# purD – Phosphoribosylamine--glycine ligase, Akkermansia muciniphila

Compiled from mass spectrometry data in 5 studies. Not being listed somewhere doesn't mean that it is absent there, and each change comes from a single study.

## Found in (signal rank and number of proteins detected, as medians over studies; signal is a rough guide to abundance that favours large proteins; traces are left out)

- cultured cells | rank 380 of 1400 (3 studies, 380 to 440)
- feces (Mus musculus with Bacteroides caecimuris with Akkermansia muciniphila) | rank 2300 of 3900 (1 study)

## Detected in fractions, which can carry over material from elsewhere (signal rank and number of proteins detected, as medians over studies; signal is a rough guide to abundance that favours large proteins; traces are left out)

- cultured cells, EV-free supernatant | rank 290 of 1000 (1 study)

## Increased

- added Akkermansia muciniphila vs Bacteroides caecimuris alone, in control mice — feces of gnotobiotic mice colonized with Bacteroides caecimuris — quantified only in wild type, +Akkermansia (n=6)
- added Akkermansia muciniphila vs Bacteroides caecimuris alone, in Hsp60-deleted mice — feces of gnotobiotic mice colonized with Bacteroides caecimuris — quantified only in Hsp60 deletion, +Akkermansia (n=6)

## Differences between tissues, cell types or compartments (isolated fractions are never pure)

- extracellular vesicles vs EV-free supernatant — secreted fractions of Akkermansia muciniphila culture medium — 8.5× lower (n=3)